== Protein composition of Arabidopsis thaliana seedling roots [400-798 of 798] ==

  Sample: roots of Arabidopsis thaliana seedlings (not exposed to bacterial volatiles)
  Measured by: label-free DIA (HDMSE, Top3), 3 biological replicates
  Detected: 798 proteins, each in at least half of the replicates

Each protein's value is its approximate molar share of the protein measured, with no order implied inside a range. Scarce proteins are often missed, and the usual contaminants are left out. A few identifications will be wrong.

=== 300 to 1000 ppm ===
symbol,protein
ACLB-1,ATP-citrate synthase beta chain protein 1
ACO2,"Aconitate hydratase 2, mitochondrial"
ACS,"Acetyl-coenzyme A synthetase, chloroplastic/glyoxysomal"
ACT11,Actin-11
ALDH10A8,"Aminoaldehyde dehydrogenase ALDH10A8, chloroplastic"
ALDH10A9,"Aminoaldehyde dehydrogenase ALDH10A9, peroxisomal"
ALDH12A1,"Delta-1-pyrroline-5-carboxylate dehydrogenase 12A1, mitochondrial"
ALDH2B7,"Aldehyde dehydrogenase family 2 member B7, mitochondrial"
ALDH5F1,"Succinate-semialdehyde dehydrogenase, mitochondrial"
ANN1,Annexin D1
ANN2,Annexin D2
ASD1,Alpha-L-arabinofuranosidase 1
ASP1,"Aspartate aminotransferase, mitochondrial"
At1g01800,AT1G01800 protein
At1g12010,1-aminocyclopropane-1-carboxylate oxidase 3
At1g18980,Germin-like protein subfamily T member 2
At1g23190,"Probable phosphoglucomutase, cytoplasmic 1"
At1g29250,Alba DNA/RNA-binding protein
At1g30630,Coatomer subunit epsilon-1
At1g30730,Berberine bridge enzyme-like 11
At1g48860,"RNA 3'-terminal phosphate cyclase/enolpyruvate transferase, alpha/beta"
At1g56190,Phosphoglycerate kinase
At1g62640,"Beta-ketoacyl-[acyl-carrier-protein] synthase III, chloroplastic"
At1g70730,"Probable phosphoglucomutase, cytoplasmic 2"
At2g18110,Elongation factor 1-delta 2
At2g27730,"Uncharacterized protein At2g27730, mitochondrial"
At2g43610,Endochitinase At2g43610
At2g45300,"3-phosphoshikimate 1-carboxyvinyltransferase, chloroplastic"
At2g46140,Desiccation-related protein At2g46140
At3g02880,Probable inactive receptor kinase At3g02880
At3g05900,Neurofilament protein-like protein
At3g11780,MD-2-related lipid recognition domain-containing protein / ML domain-containing protein
At3g12260,NADH dehydrogenase [ubiquinone] 1 alpha subcomplex subunit 6
At3g13860,"Chaperonin CPN60-like 2, mitochondrial"
At3g15020,"Malate dehydrogenase 2, mitochondrial"
At3g15090,AT3g15090/K15M2_24
At3g17940,Aldose 1-epimerase
At3g24170,"Glutathione reductase, cytosolic"
At3g26450,"Major latex protein, putative"
At3g45310,Cysteine proteinases superfamily protein
At3g53990,Adenine nucleotide alpha hydrolases-like superfamily protein
At3g59480,Probable fructokinase-4
At4g02580,"NADH dehydrogenase [ubiquinone] flavoprotein 2, mitochondrial"
At4g13360,"3-hydroxyisobutyryl-CoA hydrolase-like protein 3, mitochondrial"
At4g24830,Arginosuccinate synthase family
At4g26220,Probable caffeoyl-CoA O-methyltransferase At4g26220
At4g26910,"Dihydrolipoyllysine-residue succinyltransferase component of 2-oxoglutarate dehydrogenase complex 2, mitochondrial"
At4g30140,GDSL esterase/lipase At4g30140
At4g36750,Probable NAD(P)H dehydrogenase (quinone) FQR1-like 2
At5g13850,Nascent polypeptide-associated complex subunit alpha-like protein 3
At5g26280,AT5g26280/T19G15_130
At5g47720,"Probable acetyl-CoA acetyltransferase, cytosolic 2"
At5g51830,Probable fructokinase-7
ATS3A,Embryo-specific protein ATS3A
AXS2,UDP-D-apiose/UDP-D-xylose synthase 2
BAS1,"2-Cys peroxiredoxin BAS1, chloroplastic"
BCA4,Beta carbonic anhydrase 4
BPA1,Binding partner of ACD11 1
BTF3,Basic transcription factor 3
CAC2,"Biotin carboxylase, chloroplastic"
CAD1,Probable cinnamyl alcohol dehydrogenase 1
CAM6,Calmodulin-6
CAP1,Cyclase-associated protein 1
CBR2,NADH-cytochrome b5 reductase-like protein
CCT3,T-complex protein 1 subunit gamma
CDA1,Cytidine deaminase 1
CICDH,Cytosolic isocitrate dehydrogenase [NADP]
CPN60B1,"Chaperonin 60 subunit beta 1, chloroplastic"
CPN60B2,"Chaperonin 60 subunit beta 2, chloroplastic"
CRT1,Calreticulin-1
CXE5,Probable carboxylesterase 5
CYC1-1,"Cytochrome c1 1, heme protein, mitochondrial"
CYN,Cyanate hydratase
CYP19-3,Peptidyl-prolyl cis-trans isomerase CYP19-3
CYSD2,Bifunctional L-3-cyanoalanine synthase/cysteine synthase D2
DDI1,Ubiquitin family protein
DGR2,"Protein DUF642 L-GALACTONO-1,4-LACTONE-RESPONSIVE GENE 2"
DHAD,"Dihydroxy-acid dehydratase, chloroplastic"
DHNAT1,"1,4-dihydroxy-2-naphthoyl-CoA thioesterase 1"
DHQS,"3-dehydroquinate synthase, chloroplastic"
DIR13,Dirigent protein 13
DIR14,Dirigent protein 14
DIR20,Dirigent protein 20
DIR6,Dirigent protein 6
DJ1B,Protein DJ-1 homolog B
dl3740c,HSR201-like protein
EIF6-2,Eukaryotic translation initiation factor 6-2
EMB1144,Chorismate synthase
EMB3147,EMBRYO DEFECTIVE 3147
ENODL9,Early nodulin-like protein 9
F26K24.22,AT3g11930/MEC18.3
FLA2,Fasciclin-like arabinogalactan protein 2
FLDH,NAD(P)-binding Rossmann-fold superfamily protein
FLS5,Probable flavonol synthase 5
FOX1,Berberine bridge enzyme-like 3
FOX2,Berberine bridge enzyme-like 4
GAD1,Glutamate decarboxylase 1
GAMMACA3,"Gamma carbonic anhydrase 3, mitochondrial"
GAPC2,Glyceraldehyde-3-phosphate dehydrogenase C2
GDH1,Glutamate dehydrogenase 1
GDPDL4,Glycerophosphodiester phosphodiesterase GDPDL4
GER2,AT1G17890 protein
GGAT1,Glutamate--glyoxylate aminotransferase 1
GGP1,Gamma-glutamyl peptidase 1
GLDP2,"Glycine dehydrogenase (decarboxylating) 2, mitochondrial"
GLN1-3,Glutamine synthetase cytosolic isozyme 1-3
GLO5,Glycolate oxidase 3
GRF9,14-3-3-like protein GF14 mu
GSA1,"Glutamate-1-semialdehyde-2,1-aminomutase"
GSH1,"Glutamate--cysteine ligase, chloroplastic"
GSL-OH,Probable 2-oxoacid dependent dioxygenase
GSTU8,Glutathione S-transferase U8
HEXO1,Beta-hexosaminidase 1
HMGS,Hydroxymethylglutaryl-CoA synthase
HOG1,Adenosylhomocysteinase
HSC70-1,Heat shock cognate protein 70-1
HSK,Homoserine kinase
HSP70-10,"Heat shock 70 kDa protein 10, mitochondrial"
HSP70-14,Heat shock 70 kDa protein 14
HSP70-18,Heat shock 70 kDa protein 18
HSP70-3,Heat shock 70 kDa protein 3
HSP70-6,"Heat shock 70 kDa protein 6, chloroplastic"
HSP70-7,"Heat shock 70 kDa protein 7, chloroplastic"
HSP90-2,Heat shock protein 90-2
HXK1,Hexokinase-1
IDH2,"Isocitrate dehydrogenase [NAD] regulatory subunit 2, mitochondrial"
IDH6,"Isocitrate dehydrogenase [NAD] catalytic subunit 6, mitochondrial"
IGMT2,Indole glucosinolate O-methyltransferase 2
IMDH1,"3-isopropylmalate dehydrogenase 1, chloroplastic"
IMDH2,"3-isopropylmalate dehydrogenase 2, chloroplastic"
IMDH3,"3-isopropylmalate dehydrogenase 3, chloroplastic"
IMPA2,Importin subunit alpha-2
KAB1,Probable voltage-gated potassium channel subunit beta
KCR1,Very-long-chain 3-oxoacyl-CoA reductase 1
KDSA1,2-dehydro-3-deoxyphosphooctonate aldolase 1
KTI5,Kunitz trypsin inhibitor 5
LAP2,"Leucine aminopeptidase 2, chloroplastic"
LOS1,Elongation factor 2
MAH20.13,Pyruvate kinase
MBK5.16,Pyruvate kinase
MCD7.8,Pyruvate kinase
MDB19.5,Alpha/beta-Hydrolases superfamily protein
MDH2,"Malate dehydrogenase 2, cytoplasmic"
MDH3,"Malate dehydrogenase 3, cytoplasmic"
MDHAR,Monodehydroascorbate reductase
MGH6.2,Ribosomal protein S5/Elongation factor G/III/V family protein
MJB21.12,Glucose-6-phosphate isomerase
MP3,Probable steroid-binding protein 3
MPPalpha2,"Probable mitochondrial-processing peptidase subunit alpha-2, chloroplastic/mitochondrial"
MQD19.19,Aluminum induced protein with YGL and LRDR motifs
MQM1.19,Mov34/MPN/PAD-1 family protein
MS2,5-methyltetrahydropteroyltriglutamate--homocysteine methyltransferase 2
MSBP1,Membrane steroid-binding protein 1
MTHFR2,Methylenetetrahydrofolate reductase (NADH) 2
NAD-ME2,"NAD-dependent malic enzyme 2, mitochondrial"
NADP-ME1,NADP-dependent malic enzyme 1
NAI2,TSA1-like protein
NRP1,NAP1-related protein 1
NSP3,Thiohydroximate-O-sulfate sulfur/sulfate-lyase (nitrile-forming) NSP3
NTR1,"Thioredoxin reductase 1, mitochondrial"
PAB8,Polyadenylate-binding protein 8
PAE2,Proteasome subunit alpha type-5-B
PAF1,Proteasome subunit alpha type-1-A
PAG1,Proteasome subunit alpha type-3
PAL4,Phenylalanine ammonia-lyase 4
PAP26,Bifunctional purple acid phosphatase 26
PATL2,Patellin-2
PBC2,Proteasome subunit beta type-3-B
PBG1,Proteasome subunit beta type-4
PCR2,Protein PLANT CADMIUM RESISTANCE 2
PCR8,Protein PLANT CADMIUM RESISTANCE 8
PDH-E1 BETA,"Pyruvate dehydrogenase E1 component subunit beta-2, chloroplastic"
PDIL1-4,Protein disulfide isomerase-like 1-4
PER16,Peroxidase 16
PER27,Peroxidase 27
PER37,Peroxidase 37
PFP-ALPHA1,Pyrophosphate--fructose 6-phosphate 1-phosphotransferase subunit alpha 1
PGL3,"6-phosphogluconolactonase 3, chloroplastic"
PGM1,"2,3-bisphosphoglycerate-independent phosphoglycerate mutase 1"
PIP1-3,Aquaporin PIP1-3
PIP1B,AT2G45960 protein
PIP2-2,Aquaporin PIP2-2
PKP1,"Plastidial pyruvate kinase 1, chloroplastic"
PLP5,Patatin-like protein 5
PME17,Probable pectinesterase/pectinesterase inhibitor 17
PP2A3,Serine/threonine-protein phosphatase PP2A-3 catalytic subunit
PP2AA2,Protein phosphatase 2A subunit A2
PPA1,Soluble inorganic pyrophosphatase 1
PPA6,"Soluble inorganic pyrophosphatase 6, chloroplastic"
PSAT2,"Phosphoserine aminotransferase 2, chloroplastic"
PSBO2,"Oxygen-evolving enhancer protein 1-2, chloroplastic"
PUR5,"Phosphoribosylformylglycinamidine cyclo-ligase, chloroplastic"
PYD1,"Dihydropyrimidine dehydrogenase (NADP(+)), chloroplastic"
PYR4,"Dihydroorotase, mitochondrial"
RABA1D,Ras-related protein RABA1d
RABA2A,Ras-related protein RABA2a
RABA4B,Ras-related protein RABA4b
RABB1B,Ras-related protein RABB1b
RABB1C,Ras-related protein RABB1c
RABE1C,Ras-related protein RABE1c
RACK1C,Small ribosomal subunit protein RACK1x
RAN1,GTP-binding nuclear protein Ran-1
RBCS-1A,"Ribulose bisphosphate carboxylase small subunit 1A, chloroplastic"
RBCS3B,Ribulose bisphosphate carboxylase small chain
RD19A,Cysteine protease RD19A
RGP5,Probable UDP-arabinopyranose mutase 5
RPP1C,Large ribosomal subunit protein P1y
RPT5A,26S proteasome regulatory subunit 6A homolog A
SAM1,S-adenosylmethionine synthase 1
SAM2,S-adenosylmethionine synthase 2
SAR1B,Small COPII coat GTPase SAR1B
SBT3.5,Subtilase family protein
SBT4.12,Subtilase 4.12
SDH1-1,"Succinate dehydrogenase [ubiquinone] flavoprotein subunit 1, mitochondrial"
SDR3a,Short-chain dehydrogenase reductase 3a
SEC13A,Protein transport protein SEC13 homolog A
SEC13B,Protein transport protein SEC13 homolog B
sks5,AT1G76160 protein
SPDSYN2,Spermidine synthase 2
T12E18_90,AT3g54400/T12E18_90
T8G24.2,Uncharacterized protein T8G24.2
THFS,Formate--tetrahydrofolate ligase
TIF3E1,Eukaryotic translation initiation factor 3 subunit E
TIF3F1,Eukaryotic translation initiation factor 3 subunit F
TIF3K1,Eukaryotic translation initiation factor 3 subunit K
TIM17-2,Mitochondrial import inner membrane translocase subunit TIM17-2
TLL1,Triacylglycerol lipase-like 1
TOM9-2,Mitochondrial import receptor subunit TOM9-2
TS1,"Threonine synthase 1, chloroplastic"
TSB1,"Tryptophan synthase beta chain 1, chloroplastic"
TUBB6,Tubulin beta-6 chain
TUBB8,Tubulin beta-8 chain
UBC35,Ubiquitin-conjugating enzyme E2 35
UBC36,Ubiquitin-conjugating enzyme E2 36
UBQ8,Polyubiquitin 8
UCR1-1,"Cytochrome b-c1 complex subunit Rieske-1, mitochondrial"
UGD3,UDP-glucose 6-dehydrogenase 3
UGD4,UDP-glucose 6-dehydrogenase 4
UGP1,UTP--glucose-1-phosphate uridylyltransferase 1
UP3,Stress-response A/B barrel domain-containing protein UP3
UVR8,Ultraviolet-B receptor UVR8
UXS5,UDP-glucuronic acid decarboxylase 5
VEP1,"3-oxo-Delta(4,5)-steroid 5-beta-reductase"
VHA-E1,V-type proton ATPase subunit E1
VHA-H,V-type proton ATPase subunit H
WIN1,"Acetylornithine aminotransferase, chloroplastic/mitochondrial"
XYL1,Alpha-xylosidase 1

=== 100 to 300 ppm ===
gene,name
2-CYS,Peroxiredoxin
AAC1,"ADP,ATP carrier protein 1, mitochondrial"
AAE3,Oxalate--CoA ligase
ACLB-2,ATP-citrate synthase beta chain protein 2
ADF2,AT3G46000 protein
AGD2,Probable aldo-keto reductase 2
AGT2,Alanine:glyoxylate aminotransferase 2
AHA2,"ATPase 2, plasma membrane-type"
AIG2B,Protein AIG2 B
AKR2A,Ankyrin repeat domain-containing protein 2A
ARGAH1,"Arginase 1, mitochondrial"
ARP4,Actin-related protein 4
At1g06020,Probable fructokinase-3
At1g07660,Histone H4
At1g08110,Lactoylglutathione lyase
At1g16700,"NADH dehydrogenase [ubiquinone] iron-sulfur protein 8-B, mitochondrial"
At1g19130,RmlC-like jelly roll fold protein
At1g24510,TCP-1/cpn60 chaperonin family protein
At1g30720,Berberine bridge enzyme-like 10
At1g50390,Putative fructokinase-8
At1g52070,Mannose-binding lectin superfamily protein
At2g35810,Ureidoglycolate hydrolase
At2g37130,Peroxidase
At3g52990,Pyruvate kinase
At3g56130,Biotin/lipoyl attachment domain-containing protein
At3g62560,Putative Sar1 GTP binding protein
At4g01870,TolB protein-like protein
At4g19880,Glutathione S-transferase family protein
At4g23670,AT4G23670 protein
At4g27270,Quinone reductase family protein
At5g12110,Elongation factor 1-beta 1
At5g16450,Putative 4-hydroxy-4-methyl-2-oxoglutarate aldolase 2
At5g16590,Probable inactive receptor kinase At5g16590
At5g20950,Beta-D-glucan exohydrolase-like protein
At5g52840,"Probable NADH dehydrogenase [ubiquinone] 1 alpha subcomplex subunit 5, mitochondrial"
At5g55070,"Dihydrolipoyllysine-residue succinyltransferase component of 2-oxoglutarate dehydrogenase complex 1, mitochondrial"
At5g61510,GroES-like zinc-binding alcohol dehydrogenase family protein
atpB,"ATP synthase subunit beta, chloroplastic"
BGLU21,Beta-glucosidase 21
BGLU22,Beta-glucosidase 22
BIP1,Heat shock 70 kDa protein BIP1
CAT3,Catalase 3
CCT2,T-complex protein 1 subunit beta
CCT4,T-complex protein 1 subunit delta
CCT6B,T-complex protein 1 subunit zeta 2
CML14,Probable calcium-binding protein CML14
COR47,Dehydrin COR47
CPN60B3,"Chaperonin 60 subunit beta 3, chloroplastic"
CYC1-2,"Cytochrome c1 2, heme protein, mitochondrial"
CYOP,Probable cytosolic oligopeptidase A
CYP73A5,Trans-cinnamate 4-monooxygenase
E1-BETA-2,"Pyruvate dehydrogenase E1 component subunit beta-3, chloroplastic"
ECH2,"Enoyl-CoA hydratase 2, peroxisomal"
EIF4A-2,RNA helicase
emb2171,Ribosomal protein L14p/L23e family protein
ERD14,Dehydrin ERD14
F17A17.6,thiohydroximate-O-sulfate sulfate/sulfur-lyase (nitrile-forming)
F3H,"Naringenin,2-oxoglutarate 3-dioxygenase"
F9D12.8,F9D12.8 protein
FDH,"Formate dehydrogenase, mitochondrial"
FOLD2,Bifunctional protein FolD 2
FUM2,FUMARASE 2
GAD2,Glutamate decarboxylase 2
GAD4,Glutamate decarboxylase 4
GDI1,Guanosine nucleotide diphosphate dissociation inhibitor 1
GDI2,Guanosine nucleotide diphosphate dissociation inhibitor 2
GDPD5,Glycerophosphodiester phosphodiesterase GDPD5
GGAT2,Glutamate--glyoxylate aminotransferase 2
GT72B1,UDP-Glycosyltransferase superfamily protein
HPR2,Glyoxylate/hydroxypyruvate reductase A HPR2
HSP70-5,Heat shock 70 kDa protein 5
IAR4,"Pyruvate dehydrogenase E1 component subunit alpha-2, mitochondrial"
IBI1,"Aspartate--tRNA ligase 2, cytoplasmic"
ICDH,Peroxisomal isocitrate dehydrogenase [NADP]
IMPA1,Importin subunit alpha-1
IPP2,Isopentenyl pyrophosphate:dimethylallyl pyrophosphate isomerase 2
JAL23,Jacalin-related lectin 23
KDSA2,2-dehydro-3-deoxyphosphooctonate aldolase 2
LAP3,"Leucine aminopeptidase 3, chloroplastic"
LPD2,"Dihydrolipoyl dehydrogenase 2, mitochondrial"
MUR1,"GDP-mannose 4,6 dehydratase 2"
MVP1,GDSL-like Lipase/Acylhydrolase superfamily protein
NAD-ME1,"NAD-dependent malic enzyme 1, mitochondrial"
NAD7,NADH dehydrogenase [ubiquinone] iron-sulfur protein 2
P4H5,Prolyl 4-hydroxylase 5
PATL1,Patellin-1
PER38,Peroxidase 38
PFK3,ATP-dependent 6-phosphofructokinase 3
PGM2,"Probable 2,3-bisphosphoglycerate-independent phosphoglycerate mutase 2"
PIP2-4,Probable aquaporin PIP2-4
PKP2,Plastidial pyruvate kinase 2
PME2,Pectinesterase 2
PP2A1,Serine/threonine-protein phosphatase PP2A-1 catalytic subunit
PP2A4,Serine/threonine-protein phosphatase PP2A-4 catalytic subunit
PP2AA3,Protein phosphatase 2A subunit A3
PSBP1,"Oxygen-evolving enhancer protein 2-1, chloroplastic"
PYRE-F,Uridine 5'-monophosphate synthase
RABA1B,Ras-related protein RABA1b
RABA2C,Ras-related protein RABA2c
RABA5E,Ras-related protein RABA5e
RABD1,Ras-related protein RABD1
RABD2A,Ras-related protein RABD2a
RABG3E,Ras-related protein RABG3e
RHM1,"Trifunctional UDP-glucose 4,6-dehydratase/UDP-4-keto-6-deoxy-D-glucose 3,5-epimerase/UDP-4-keto-L-rhamnose-reductase RHM1"
RPL11A,Large ribosomal subunit protein uL5z
RPL18,Ribosomal protein L18
RPL30B,Large ribosomal subunit protein eL30y
RPL30C,Large ribosomal subunit protein eL30x
RPL9B,Large ribosomal subunit protein uL6z/uL6y
RPP1A,Large ribosomal subunit protein P1w
RPP1B,Large ribosomal subunit protein P1z
RPS14B,Small ribosomal subunit protein uS11y
RPS3A,40S ribosomal protein S3-1
RPS3AA,Small ribosomal subunit protein eS1z
RPS8A,Small ribosomal subunit protein eS8z
RPT3,26S proteasome regulatory subunit 6B homolog
SAHH2,Adenosylhomocysteinase 2
SBT1.8,Subtilisin-like protease SBT1.8
T5P19_110,GroES-like zinc-binding alcohol dehydrogenase family protein
TKL-2,"Transketolase-2, chloroplastic"
TUBA1,Tubulin alpha-1 chain
UNE5,Thioredoxin family protein
VHA-E3,Vacuolar H+-ATPase subunit E isoform 3
XTH19,Xyloglucan endotransglucosylase/hydrolase protein 19

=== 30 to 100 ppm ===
gene_name,name
ACO4,1-aminocyclopropane-1-carboxylate oxidase 4
ACT5,Putative actin-5
At2g15130,Plant basic secretory protein (BSP) family protein
At4g23680,AT4g23680/F9D16_150
At5g14590,"Isocitrate dehydrogenase [NADP], chloroplastic/mitochondrial"
BIP2,Heat shock protein 70 (Hsp 70) family protein
CAT2,Catalase
CYSD1,Bifunctional L-3-cyanoalanine synthase/cysteine synthase D1
EMB3010,Ribosomal protein S6e
GLN1-4,Glutamine synthetase cytosolic isozyme 1-4
GSA2,"Glutamate-1-semialdehyde 2,1-aminomutase 2, chloroplastic"
GSTF3,Glutathione S-transferase F3
MPA1,Puromycin-sensitive aminopeptidase
PER1,Peroxidase 1
PER44,Peroxidase 44
PFP-BETA2,Pyrophosphate--fructose 6-phosphate 1-phosphotransferase subunit beta 2
PRP3,Proline-rich protein 3
RP1,Ribosomal protein 1
RPL41A,Small ribosomal subunit protein eS32 eS32z/eS32y/eS32x/eS32w/eS32v
RPS18A,Small ribosomal subunit protein uS13z/uS13y/uS13x
RPS3C,Small ribosomal subunit protein uS3x
SSU2,3-isopropylmalate dehydratase small subunit 2
SSU3,3-isopropylmalate dehydratase small subunit 3
TUBB1,Tubulin beta-1 chain

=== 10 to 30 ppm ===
gene,description
GRF12,14-3-3-like protein GF14 iota
NSP2,Thiohydroximate-O-sulfate sulfur/sulfate-lyase (nitrile-forming) NSP2
UBQ9,Polyubiquitin 9
UXS2,UDP-glucuronic acid decarboxylase 2